**Gallus gallus Uncharacterized protein (MRPL38)**

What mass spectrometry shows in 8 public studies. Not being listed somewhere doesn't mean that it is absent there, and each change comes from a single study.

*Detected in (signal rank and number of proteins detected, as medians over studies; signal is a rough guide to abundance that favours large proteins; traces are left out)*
liver [#1100 of 5300 (1 study)]
chondrogenic micromass culture [#1700 of 5900 (1 study)]
DT40 cells [#1700 of 5100 (2 studies, 1300 to 2000)]
midbrain [#2700 of 5800 (1 study)]
brain [#2900 of 6300 (1 study)]
bursa of Fabricius (Gallus gallus with Reticuloendotheliosis virus) [#3200 of 5600 (1 study)]

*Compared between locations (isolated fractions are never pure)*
Gallus gallus embryo cells | migrasomes (trypsin) vs cell body | 1.8-fold higher (n=2)